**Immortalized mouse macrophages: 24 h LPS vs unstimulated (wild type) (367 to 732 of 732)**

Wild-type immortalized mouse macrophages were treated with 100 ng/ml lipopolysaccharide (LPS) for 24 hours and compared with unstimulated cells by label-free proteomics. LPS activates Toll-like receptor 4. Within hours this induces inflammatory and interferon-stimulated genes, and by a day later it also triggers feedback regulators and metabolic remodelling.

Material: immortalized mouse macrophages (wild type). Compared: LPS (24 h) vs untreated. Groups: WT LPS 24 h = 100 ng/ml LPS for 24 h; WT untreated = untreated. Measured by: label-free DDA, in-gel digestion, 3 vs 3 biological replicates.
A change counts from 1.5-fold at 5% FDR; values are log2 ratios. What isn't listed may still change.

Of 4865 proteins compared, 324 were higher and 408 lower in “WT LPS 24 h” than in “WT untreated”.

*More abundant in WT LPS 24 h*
- Hypk [Q9CR41] | +1.0, 3/3 agree, q=0.01
- Baz1a [O88379] | +1.0, 3/3 agree, q=0.005
- Rpl27a [P14115] | +1.0, 3/3 agree, q=0.002
- Nufip2 [Q5F2E7] | +1.0, 3/3 agree, q=0.02
- Rnaseh2a [Q9CWY8] | +1.0, 3/3 agree, q=0.003
- Nop16 [Q9CPT5] | +1.0, 3/3 agree, q=0.02
- Clec4a [Q9QZ15] | +1.0, 3/3 agree, q=0.03
- Gnl3l [Q6PGG6] | +1.0, 3/3 agree, q=0.02
- Jpt1 [P97825] | +1.0, 3/3 agree, q=0.04
- Smcr8 [Q3UMB5] | +1.0, 3/3 agree, q=0.02
- Aar2 [Q9D2V5] | +1.0, 3/3 agree, q=0.02
- Syk [P48025] | +0.9, 3/3 agree, q=0.002
- Fcer1g [P20491] | +0.9, 3/3 agree, q=0.002
- Vrk2 [Q8BN21] | +0.9, 3/3 agree, q=0.01
- Ghitm [Q91VC9] | +0.9, 3/3 agree, q=0.007
- Foxp1 [P58462] | +0.9, 3/3 agree, q=0.04
- Rpl35 [Q6ZWV7] | +0.9, 3/3 agree, q=0.01
- Pfdn2 [O70591] | +0.9, 3/3 agree, q=0.002
- Ppp4r2 [Q0VGB7] | +0.9, 3/3 agree, q=0.006
- Nop10 [Q9CQS2] | +0.9, 3/3 agree, q=0.03
- Ssu72 [Q9CY97] | +0.9, 3/3 agree, q=0.04
- Tigar [Q8BZA9] | +0.9, 3/3 agree, q=0.003
- Fcgr2 [P08101] | +0.9, 3/3 agree, q=0.001
- Ifrd1 [P19182] | +0.9, 3/3 agree, q=0.002
- Gas7 [Q60780] | +0.9, 3/3 agree, q=0.02
- Ipo13 [Q8K0C1] | +0.9, 3/3 agree, q=0.02
- Dctn4 [Q8CBY8] | +0.9, 3/3 agree, q=0.04
- Nckap5l [Q6GQX2] | +0.9, 3/3 agree, q=0.05
- Polr2f [P61219] | +0.9, 3/3 agree, q=0.01
- Ngdn [Q9DB96] | +0.9, 3/3 agree, q=0.02
- Gtf3c2 [Q8BL74] | +0.9, 3/3 agree, q=0.04
- Ndufaf1 [Q9CWX2] | +0.9, 3/3 agree, q=0.03
- Cdc34 [Q8CFI2] | +0.9, 3/3 agree, q=0.05
- Dnajc21 [E9Q8D0] | +0.9, 3/3 agree, q=0.04
- Eif2b1 [Q99LC8] | +0.9, 3/3 agree, q=0.001
- Ccdc12 [Q8R344] | +0.9, 3/3 agree, q=0.03
- Ly9 [Q01965] | +0.9, 3/3 agree, q=0.005
- Smpdl3b [P58242] | +0.9, 3/3 agree, q=0.003
- Rpl24 [Q8BP67] | +0.8, 3/3 agree, q=0.01
- Dhx30 [Q99PU8] | +0.8, 3/3 agree, q=0.002
- Znf207 [Q9JMD0] | +0.8, 3/3 agree, q=0.02
- Acsl1 [P41216] | +0.8, 3/3 agree, q=0.03
- Slc7a1 [Q09143] | +0.8, 3/3 agree, q=0.02
- Pdcd5 [P56812] | +0.8, 3/3 agree, q=0.005
- Prpsap1 [Q9D0M1] | +0.8, 3/3 agree, q=0.001
- Tpm4 [Q6IRU2] | +0.8, 3/3 agree, q=0.004
- Nfkb1 [P25799] | +0.8, 3/3 agree, q=0.01
- Rps26 [P62855] | +0.8, 3/3 agree, q=0.004
- Dmxl2 [Q8BPN8] | +0.8, 3/3 agree, q=0.01
- Junb [P09450] | +0.8, 3/3 agree, q=0.04
- Creb1 [Q01147] | +0.8, 3/3 agree, q=0.007
- Fyb1 [O35601] | +0.8, 3/3 agree, q=0.01
- Cd63 [P41731] | +0.8, 3/3 agree, q=0.04
- Cdv3 [Q4VAA2] | +0.8, 3/3 agree, q=0.007
- Rrp8 [Q9DB85] | +0.8, 3/3 agree, q=0.01
- Wbp2 [P97765] | +0.8, 3/3 agree, q=0.01
- Lilrb4a [Q64281] | +0.8, 3/3 agree, q=0.02
- Cybb [Q61093] | +0.8, 3/3 agree, q=0.001
- Cebpb [P28033] | +0.8, 3/3 agree, q=0.04
- Mthfd2 [P18155] | +0.8, 3/3 agree, q=0.0008
- Gsr [P47791] | +0.8, 3/3 agree, q=0.003
- Naa15 [Q80UM3] | +0.8, 3/3 agree, q=0.02
- Wrnip1 [Q91XU0] | +0.8, 3/3 agree, q=0.02
- Dhps [Q3TXU5] | +0.8, 3/3 agree, q=0.04
- Gtf2h2 [Q9JIB4] | +0.8, 3/3 agree, q=0.002
- Creld2 [Q9CYA0] | +0.8, 3/3 agree, q=0.02
- Usp15 [Q8R5H1] | +0.7, 3/3 agree, q=0.002
- Pdap1 [Q3UHX2] | +0.7, 3/3 agree, q=0.04
- Ikbke [Q9R0T8] | +0.7, 3/3 agree, q=0.02
- Kctd12 [Q6WVG3] | +0.7, 3/3 agree, q=0.001
- Rpl23a [P62751] | +0.7, 3/3 agree, q=0.006
- Ssr1 [Q9CY50] | +0.7, 3/3 agree, q=0.004
- Champ1 [Q8K327] | +0.7, 3/3 agree, q=0.05
- Ube2q1 [Q7TSS2] | +0.7, 3/3 agree, q=0.02
- Hcls1 [P49710] | +0.7, 3/3 agree, q=0.004
- Iws1 [Q8C1D8] | +0.7, 3/3 agree, q=0.03
- Ube2d3 [P61079] | +0.7, 3/3 agree, q=0.002
- Pogz [Q8BZH4] | +0.7, 3/3 agree, q=0.05
- Ppp5c [Q60676] | +0.7, 3/3 agree, q=0.001
- Ube2s [Q921J4] | +0.7, 3/3 agree, q=0.03
- Eif4g2 [Q62448] | +0.7, 3/3 agree, q=0.0004
- Bola1 [Q9D8S9] | +0.7, 3/3 agree, q=0.004
- Ddx24 [Q9ESV0] | +0.7, 3/3 agree, q=0.002
- Aip [O08915] | +0.7, 3/3 agree, q=0.02
- Lig3 [P97386] | +0.7, 3/3 agree, q=0.004
- Bsg [P18572] | +0.7, 3/3 agree, q=0.006
- Dnaaf5 [B9EJR8] | +0.7, 3/3 agree, q=0.01
- Rrp12 [Q6P5B0] | +0.7, 3/3 agree, q=0.002
- Tnip1 [Q9WUU8] | +0.7, 3/3 agree, q=0.02
- Pih1d1 [Q9CQJ2] | +0.7, 3/3 agree, q=0.03
- Igf2bp3 [Q9CPN8] | +0.7, 3/3 agree, q=0.01
- Exosc6 [Q8BTW3] | +0.7, 3/3 agree, q=0.01
- Rcl1 [Q9JJT0] | +0.7, 3/3 agree, q=0.005
- Cycs [P62897] | +0.7, 3/3 agree, q=0.02
- Ankrd17 [Q99NH0] | +0.7, 3/3 agree, q=0.03
- Utp18 [Q5SSI6] | +0.7, 3/3 agree, q=0.03
- Asns [Q61024] | +0.7, 3/3 agree, q=0.01
- Ctu2 [Q3U308] | +0.7, 3/3 agree, q=0.04
- Timm13 [P62075] | +0.7, 3/3 agree, q=0.03
- Rac2 [Q05144] | +0.6, 3/3 agree, q=0.0004
- Rplp1 [P47955] | +0.6, 3/3 agree, q=0.03
- Ak6 [Q8VCP8] | +0.6, 3/3 agree, q=0.02
- Hat1 [Q8BY71] | +0.6, 3/3 agree, q=0.001
- Rpp40 [Q8R1F9] | +0.6, 3/3 agree, q=0.04
- Mettl16 [Q9CQG2] | +0.6, 3/3 agree, q=0.004
- Pbdc1 [Q9D0B6] | +0.6, 3/3 agree, q=0.02
- Mrto4 [Q9D0I8] | +0.6, 3/3 agree, q=0.0006
- Tut4 [B2RX14] | +0.6, 3/3 agree, q=0.02
- Nmd3 [Q99L48] | +0.6, 3/3 agree, q=0.008
- Rps29 [P62274] | +0.6, 3/3 agree, q=0.02
- Ftl1 [P29391] | +0.6, 3/3 agree, q=0.003
- Nudcd2 [Q9CQ48] | +0.6, 3/3 agree, q=0.03
- Otud4 [B2RRE7] | +0.6, 3/3 agree, q=0.05
- Pgam5 [Q8BX10] | +0.6, 3/3 agree, q=0.04
- Urb1 [Q571H0] | +0.6, 3/3 agree, q=0.04
- Fkbp11 [Q9D1M7] | +0.6, 3/3 agree, q=0.001
- Fcgr1 [P26151] | +0.6, 3/3 agree, q=0.003
- Txlna [Q6PAM1] | +0.6, 3/3 agree, q=0.004
- Acp1 [Q9D358] | +0.6, 3/3 agree, q=0.03
- Ctsf [Q9R013] | +0.6, 3/3 agree, q=0.02
- Ddx18 [Q8K363] | +0.6, 3/3 agree, q=0.006
- Rpl18 [P35980] | +0.6, 3/3 agree, q=0.0004
- Utp4 [Q8R2N2] | +0.6, 3/3 agree, q=0.02
- Emb [P21995] | +0.6, 3/3 agree, q=0.01
- Srrm1 [Q52KI8] | +0.6, 3/3 agree, q=0.003
- Mrpl11 [Q9CQF0] | +0.6, 3/3 agree, q=0.03
- Bag1 [Q60739] | +0.6, 3/3 agree, q=0.03
- Srm [Q64674] | +0.6, 3/3 agree, q=0.001
- Ncbp2 [Q9CQ49] | +0.6, 3/3 agree, q=0.04
- Sqstm1 [Q64337] | +0.6, 3/3 agree, q=0.01
- Nop9 [Q8BMC4] | +0.6, 3/3 agree, q=0.007
- Cisd1 [Q91WS0] | +0.6, 3/3 agree, q=0.03
- Srfbp1 [Q9CZ91] | +0.6, 3/3 agree, q=0.01
- Hspe1 [Q64433] | +0.6, 3/3 agree, q=0.02
- Rbm19 [Q8R3C6] | +0.6, 3/3 agree, q=0.02

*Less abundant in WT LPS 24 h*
- Sash3 [Q8K352] | -1.1, 3/3 agree, q=0.02
- Pcyox1l [Q8C7K6] | -1.1, 3/3 agree, q=0.02
- Atg7 [Q9D906] | -1.1, 3/3 agree, q=0.0007
- Ctsd [P18242] | -1.1, 3/3 agree, q=0.0002
- Fip1l1 [Q9D824] | -1.1, 3/3 agree, q=0.006
- Deptor [Q570Y9] | -1.1, 3/3 agree, q=0.003
- Pes1 [Q9EQ61] | -1.0, 3/3 agree, q=0.005
- Cybc1 [Q3TYS2] | -1.0, 3/3 agree, q=0.003
- Kif22 [Q3V300] | -1.0, 3/3 agree, q=0.003
- Vdac3 [Q60931] | -1.0, 3/3 agree, q=0.007
- Osbpl11 [Q8CI95] | -1.0, 3/3 agree, q=0.03
- Man2c1 [Q91W89] | -1.0, 3/3 agree, q=0.03
- Mccc2 [Q3ULD5] | -1.0, 3/3 agree, q=0.007
- Acaa2 [Q8BWT1] | -1.0, 3/3 agree, q=0.002
- L2hgdh [Q91YP0] | -1.0, 3/3 agree, q=0.03
- Ctss [O70370] | -1.0, 3/3 agree, q=0.0003
- Rnh1 [Q91VI7] | -1.0, 3/3 agree, q=0.0004
- Camk1 [Q91YS8] | -1.0, 3/3 agree, q=0.001
- Naxe [Q8K4Z3] | -1.0, 3/3 agree, q=0.04
- Tspo [P50637] | -1.0, 3/3 agree, q=0.007
- Rbm28 [Q8CGC6] | -1.0, 3/3 agree, q=0.002
- Dgcr8 [Q9EQM6] | -1.0, 3/3 agree, q=0.03
- Ptgs1 [P22437] | -1.0, 3/3 agree, q=0.0005
- Arhgap25 [Q8BYW1] | -1.0, 3/3 agree, q=0.001
- Wipf1 [Q8K1I7] | -1.0, 3/3 agree, q=0.004
- Necap2 [Q9D1J1] | -1.0, 3/3 agree, q=0.008
- Rp2 [Q9EPK2] | -1.0, 2/2 agree, q=0.03
- Glg1 [Q61543] | -1.0, 3/3 agree, q=0.009
- Epn1 [Q80VP1] | -1.0, 3/3 agree, q=0.002
- Pald1 [P70261] | -1.0, 3/3 agree, q=0.009
- Glb1 [P23780] | -1.0, 3/3 agree, q=0.01
- Aldoc [P05063] | -1.0, 3/3 agree, q=0.0004
- Cds2 [Q99L43] | -1.0, 3/3 agree, q=0.02
- Atg5 [Q99J83] | -1.0, 3/3 agree, q=0.002
- Abhd12 [Q99LR1] | -1.0, 3/3 agree, q=0.0009
- Ndufb11 [O09111] | -1.0, 3/3 agree, q=0.005
- Mkln1 [O89050] | -1.0, 3/3 agree, q=0.002
- Fhod1 [Q6P9Q4] | -0.9, 3/3 agree, q=0.01
- Irf5 [P56477] | -0.9, 3/3 agree, q=0.03
- Ugt1a7 [Q6ZQM8] | -0.9, 3/3 agree, q=0.002
- Dennd4c [A6H8H2] | -0.9, 3/3 agree, q=0.04
- Polr1f [Q78WZ7] | -0.9, 3/3 agree, q=0.007
- Maoa [Q64133] | -0.9, 3/3 agree, q=0.02
- Aldh2 [P47738] | -0.9, 3/3 agree, q=0.0002
- Nudt19 [P11930] | -0.9, 3/3 agree, q=0.01
- Ckb [Q04447] | -0.9, 3/3 agree, q=0.01
- Cep55 [Q8BT07] | -0.9, 3/3 agree, q=0.02
- Arl1 [P61211] | -0.9, 3/3 agree, q=0.008
- Polr3b [P59470] | -0.9, 3/3 agree, q=0.03
- Hexb [P20060] | -0.9, 3/3 agree, q=0.001
- Dpp7 [Q9ET22] | -0.9, 3/3 agree, q=0.006
- Sdhd [Q9CXV1] | -0.9, 3/3 agree, q=0.03
- Niban2 [Q8R1F1] | -0.9, 3/3 agree, q=0.0003
- Stx4 [P70452] | -0.9, 3/3 agree, q=0.006
- Tmlhe [Q91ZE0] | -0.9, 3/3 agree, q=0.007
- Anxa4 [P97429] | -0.9, 3/3 agree, q=0.0008
- Atad2 [Q8CDM1] | -0.9, 3/3 agree, q=0.03
- Thtpa [Q8JZL3] | -0.9, 3/3 agree, q=0.03
- Dnase2 [P56542] | -0.9, 3/3 agree, q=0.006
- Prkci [Q62074] | -0.9, 3/3 agree, q=0.005
- Otud7b [B2RUR8] | -0.9, 3/3 agree, q=0.01
- Sh3kbp1 [Q8R550] | -0.9, 3/3 agree, q=0.02
- Rap2b [P61226] | -0.9, 3/3 agree, q=0.008
- Plxnb2 [B2RXS4] | -0.9, 3/3 agree, q=0.005
- Tmx2 [Q9D710] | -0.9, 3/3 agree, q=0.009
- Htra2 [Q9JIY5] | -0.9, 3/3 agree, q=0.009
- Nme1 [P15532] | -0.9, 3/3 agree, q=0.007
- Bckdha [P50136] | -0.9, 3/3 agree, q=0.04
- Alcam [Q61490] | -0.9, 3/3 agree, q=0.02
- Vim [P20152] | -0.9, 3/3 agree, q=7e-05
- Dab2 [P98078] | -0.9, 3/3 agree, q=0.0009
- Inpp5d [Q9ES52] | -0.9, 3/3 agree, q=0.0003
- Eef2kmt [Q3UZW7] | -0.8, 3/3 agree, q=0.02
- Arl3 [Q9WUL7] | -0.8, 3/3 agree, q=0.006
- Arrb1 [Q8BWG8] | -0.8, 3/3 agree, q=0.007
- Srbd1 [Q497V5] | -0.8, 3/3 agree, q=0.003
- Itgb2 [P11835] | -0.8, 3/3 agree, q=0.02
- Tpp1 [O89023] | -0.8, 3/3 agree, q=0.001
- Fmnl1 [Q9JL26] | -0.8, 3/3 agree, q=0.001
- Anxa3 [O35639] | -0.8, 3/3 agree, q=0.0002
- Lyz2 [P08905] | -0.8, 3/3 agree, q=0.0008
- Pcca [Q91ZA3] | -0.8, 3/3 agree, q=0.01
- Hsd17b10 [O08756] | -0.8, 3/3 agree, q=0.0009
- Toe1 [Q9D2E2] | -0.8, 3/3 agree, q=0.04
- Usp19 [Q3UJD6] | -0.8, 3/3 agree, q=0.02
- Dhdh [Q9DBB8] | -0.8, 3/3 agree, q=0.02
- Acot13 [Q9CQR4] | -0.8, 3/3 agree, q=0.004
- Lrch3 [Q8BVU0] | -0.8, 3/3 agree, q=0.008
- Ahcyl2 [Q68FL4] | -0.8, 3/3 agree, q=0.02
- Vwa5a [Q99KC8] | -0.8, 3/3 agree, q=0.001
- Isoc2a [P85094] | -0.8, 3/3 agree, q=0.01
- Lgals1 [P16045] | -0.8, 3/3 agree, q=0.002
- Plec [Q9QXS1] | -0.8, 3/3 agree, q=0.002
- Adh5 [P28474] | -0.8, 3/3 agree, q=0.006
- Ndufs7 [Q9DC70] | -0.8, 3/3 agree, q=0.006
- Pld4 [Q8BG07] | -0.8, 3/3 agree, q=0.001
- Cebpz [P53569] | -0.8, 3/3 agree, q=0.01
- Gm2a [Q60648] | -0.8, 3/3 agree, q=0.03
- Slc12a9 [Q99MR3] | -0.8, 3/3 agree, q=0.01
- Hsd17b11 [Q9EQ06] | -0.8, 3/3 agree, q=0.005
- Serpinb6 [Q60854] | -0.8, 3/3 agree, q=0.0003
- Gba1 [P17439] | -0.8, 3/3 agree, q=0.002
- Mpi [Q924M7] | -0.8, 3/3 agree, q=0.008
- Rps6ka5 [Q8C050] | -0.8, 3/3 agree, q=0.02
- Atp6v0a1 [Q9Z1G4] | -0.8, 3/3 agree, q=0.004
- Pcyox1 [Q9CQF9] | -0.8, 3/3 agree, q=0.02
- Lyplal1 [Q3UFF7] | -0.8, 3/3 agree, q=0.02
- Rela [Q04207] | -0.8, 3/3 agree, q=0.04
- Rab14 [Q91V41] | -0.8, 3/3 agree, q=0.001
- Rbm25 [B2RY56] | -0.8, 3/3 agree, q=0.002
- Acads [Q07417] | -0.8, 3/3 agree, q=0.0006
- Dock2 [Q8C3J5] | -0.8, 3/3 agree, q=0.002
- Acadm [P45952] | -0.8, 3/3 agree, q=0.001
- Psmc4 [P54775] | -0.8, 3/3 agree, q=0.004
- Anxa6 [P14824] | -0.8, 3/3 agree, q=0.0008
- Strap [Q9Z1Z2] | -0.8, 3/3 agree, q=0.005
- Sepsecs [Q6P6M7] | -0.8, 3/3 agree, q=0.05
- Rptor [Q8K4Q0] | -0.8, 3/3 agree, q=0.05
- Pxk [Q8BX57] | -0.8, 3/3 agree, q=0.05
- Lamtor1 [Q9CQ22] | -0.8, 3/3 agree, q=0.01
- Fech [P22315] | -0.7, 3/3 agree, q=0.02
- Mrc1 [Q61830] | -0.7, 3/3 agree, q=0.004
- Rasa3 [Q60790] | -0.7, 3/3 agree, q=0.01
- Mtco1 [P00397] | -0.7, 3/3 agree, q=0.04
- Rab24 [P35290] | -0.7, 3/3 agree, q=0.007
- Comt [O88587] | -0.7, 3/3 agree, q=0.002
- Apool [Q78IK4] | -0.7, 3/3 agree, q=0.005
- Saraf [Q8R3Q0] | -0.7, 3/3 agree, q=0.03
- Ifit1 [Q64282] | -0.7, 3/3 agree, q=0.005
- Flad1 [Q8R123] | -0.7, 3/3 agree, q=0.007
- Mtarc2 [Q922Q1] | -0.7, 3/3 agree, q=0.006
- Prkra [Q9WTX2] | -0.7, 3/3 agree, q=0.02
- Ndufa4 [Q62425] | -0.7, 3/3 agree, q=0.002
- Tbc1d22a [Q8R5A6] | -0.7, 3/3 agree, q=0.01
- Lmna [P48678] | -0.7, 3/3 agree, q=0.0008
- Hnrnpul2 [Q00PI9] | -0.7, 3/3 agree, q=0.007
- Daglb [Q91WC9] | -0.7, 3/3 agree, q=0.02
- Mpst [Q99J99] | -0.7, 3/3 agree, q=0.005
- Nceh1 [Q8BLF1] | -0.7, 3/3 agree, q=0.001
- Prkaca [P05132] | -0.7, 3/3 agree, q=0.02
- Parvb [Q9ES46] | -0.7, 3/3 agree, q=0.03
- Spg21 [Q9CQC8] | -0.7, 3/3 agree, q=0.02
- Stt3b [Q3TDQ1] | -0.7, 3/3 agree, q=0.02
- Akr7a2 [Q8CG76] | -0.7, 3/3 agree, q=0.003
- Srsf7 [Q8BL97] | -0.7, 3/3 agree, q=0.02
- Colgalt1 [Q8K297] | -0.7, 3/3 agree, q=0.004
- Rex1bd [Q9CYZ6] | -0.7, 3/3 agree, q=0.03
- Rpl30 [P62889] | -0.7, 3/3 agree, q=0.002
- Anxa1 [P10107] | -0.7, 3/3 agree, q=0.0005
- Erbin [Q80TH2] | -0.7, 3/3 agree, q=0.04
- Lrpap1 [P55302] | -0.7, 3/3 agree, q=0.001
- Pycard [Q9EPB4] | -0.7, 3/3 agree, q=0.001
- Rfc1 [P35601] | -0.7, 3/3 agree, q=0.008
- Arl8b [Q9CQW2] | -0.7, 3/3 agree, q=0.002
- Idh1 [O88844] | -0.7, 3/3 agree, q=0.001
- Osbpl8 [B9EJ86] | -0.7, 3/3 agree, q=0.006
- Bphl [Q8R164] | -0.7, 3/3 agree, q=0.008
- Arhgap17 [Q3UIA2] | -0.7, 3/3 agree, q=0.005
- Mapk3 [Q63844] | -0.7, 3/3 agree, q=0.01
- Pip4k2a [O70172] | -0.7, 3/3 agree, q=0.01
- Acaa1a [Q921H8] | -0.7, 3/3 agree, q=0.001
- Actn1 [Q7TPR4] | -0.7, 3/3 agree, q=0.009
- Bin2 [D3Z6Q9] | -0.7, 3/3 agree, q=0.007
- Dap3 [Q9ER88] | -0.7, 3/3 agree, q=0.002
- Rab32 [Q9CZE3] | -0.7, 3/3 agree, q=0.01
- Glod4 [Q9CPV4] | -0.7, 3/3 agree, q=0.003
- Suclg2 [Q9Z2I8] | -0.7, 3/3 agree, q=0.001
- Rtn4 [Q99P72] | -0.7, 3/3 agree, q=0.002
- Man1b1 [A2AJ15] | -0.7, 3/3 agree, q=0.03
- Raf1 [Q99N57] | -0.7, 3/3 agree, q=0.03
- Pi4k2a [Q2TBE6] | -0.7, 3/3 agree, q=0.05
- Ccdc51 [Q3URS9] | -0.7, 3/3 agree, q=0.03
- Cap1 [P40124] | -0.7, 3/3 agree, q=0.002
- Gla [P51569] | -0.7, 3/3 agree, q=0.02
- Pfkm [P47857] | -0.7, 3/3 agree, q=0.03
- Vps39 [Q8R5L3] | -0.7, 3/3 agree, q=0.04
- Asah1 [Q9WV54] | -0.7, 3/3 agree, q=0.004
- Capns1 [O88456] | -0.7, 3/3 agree, q=0.01
- Ap2s1 [P62743] | -0.7, 3/3 agree, q=0.008
- Uap1l1 [Q3TW96] | -0.7, 3/3 agree, q=0.002
- Suclg1 [Q9WUM5] | -0.7, 3/3 agree, q=0.005
- Ppil1 [Q9D0W5] | -0.7, 3/3 agree, q=0.02
- Apeh [Q8R146] | -0.6, 3/3 agree, q=0.009
- Slc25a20 [Q9Z2Z6] | -0.6, 3/3 agree, q=0.05
- Atp1a1 [Q8VDN2] | -0.6, 3/3 agree, q=0.001
- Lancl1 [O89112] | -0.6, 3/3 agree, q=0.02
- Ndufaf5 [A2APY7] | -0.6, 3/3 agree, q=0.02
- Acadsb [Q9DBL1] | -0.6, 3/3 agree, q=0.01
- Xrcc4 [Q924T3] | -0.6, 3/3 agree, q=0.02
- Ap2m1 [P84091] | -0.6, 3/3 agree, q=0.007
- Smc3 [Q9CW03] | -0.6, 3/3 agree, q=0.001
- Eif4a2 [P10630] | -0.6, 3/3 agree, q=0.03
- Capza2 [P47754] | -0.6, 3/3 agree, q=0.02
- Eci1 [P42125] | -0.6, 3/3 agree, q=0.002
- Gna13 [P27601] | -0.6, 3/3 agree, q=0.02
- Galk2 [Q68FH4] | -0.6, 3/3 agree, q=0.02
- Hibadh [Q99L13] | -0.6, 3/3 agree, q=0.02
- Sgpl1 [Q8R0X7] | -0.6, 3/3 agree, q=0.002
- Oxct1 [Q9D0K2] | -0.6, 3/3 agree, q=0.003
- Hk1 [P17710] | -0.6, 3/3 agree, q=0.0009
- Fkbp15 [Q6P9Q6] | -0.6, 3/3 agree, q=0.001
- Hmgcl [P38060] | -0.6, 3/3 agree, q=0.003
- Acyp1 [P56376] | -0.6, 3/3 agree, q=0.03
- H2-D1 [P01899] | -0.6, 3/3 agree, q=0.03
- Nup43 [P59235] | -0.6, 3/3 agree, q=0.03
- Ctdp1 [Q7TSG2] | -0.6, 3/3 agree, q=0.04
- Wdr48 [Q8BH57] | -0.6, 3/3 agree, q=0.02
- Dusp3 [Q9D7X3] | -0.6, 3/3 agree, q=0.01
- Mrpl14 [Q9D1I6] | -0.6, 3/3 agree, q=0.05
- Lmnb2 [P21619] | -0.6, 3/3 agree, q=0.009
- Coro1b [Q9WUM3] | -0.6, 3/3 agree, q=0.007
- Dhodh [O35435] | -0.6, 3/3 agree, q=0.03
- Strip1 [Q8C079] | -0.6, 3/3 agree, q=0.005
- Cotl1 [Q9CQI6] | -0.6, 3/3 agree, q=0.002
- Rps6ka3 [P18654] | -0.6, 3/3 agree, q=0.01
- Was [P70315] | -0.6, 3/3 agree, q=0.005
- Emc1 [Q8C7X2] | -0.6, 3/3 agree, q=0.01
- Gmfg [Q9ERL7] | -0.6, 3/3 agree, q=0.02
- Parp9 [Q8CAS9] | -0.6, 3/3 agree, q=0.01
- Coro7 [Q9D2V7] | -0.6, 3/3 agree, q=0.002
- Babam2 [Q8K3W0] | -0.6, 3/3 agree, q=0.05
- Gys1 [Q9Z1E4] | -0.6, 3/3 agree, q=0.04
- Wls [Q6DID7] | -0.6, 3/3 agree, q=0.04
- Sting1 [Q3TBT3] | -0.6, 3/3 agree, q=0.01
- Dpm3 [Q9D1Q4] | -0.6, 3/3 agree, q=0.05
- Abcg2 [Q7TMS5] | -0.6, 3/3 agree, q=0.03
- Srsf10 [Q9R0U0] | -0.6, 3/3 agree, q=0.02
- Gsdmd [Q9D8T2] | -0.6, 3/3 agree, q=0.03
- Tmco1 [Q921L3] | -0.6, 3/3 agree, q=0.008
- Vps35l [Q8BWQ6] | -0.6, 3/3 agree, q=0.03
- Prkag1 [O54950] | -0.6, 3/3 agree, q=0.004